# Uncharacterized protein (SAUSA300_2080), Staphylococcus aureus

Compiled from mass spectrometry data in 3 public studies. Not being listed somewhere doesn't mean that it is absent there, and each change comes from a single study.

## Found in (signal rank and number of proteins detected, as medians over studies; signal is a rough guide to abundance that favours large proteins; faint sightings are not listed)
- cultured cells: #970 of 1700 (2 studies, 830 to 1100)

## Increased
- Staphylococcus aureus JE2 (MRSA) cultures grown on agar; growth on bovine serum vs growth on BHI: 3.1× (n=5)
- Staphylococcus aureus JE2 (MRSA) cultures grown on agar; growth in milk vs growth on BHI: 2.3× (n=5)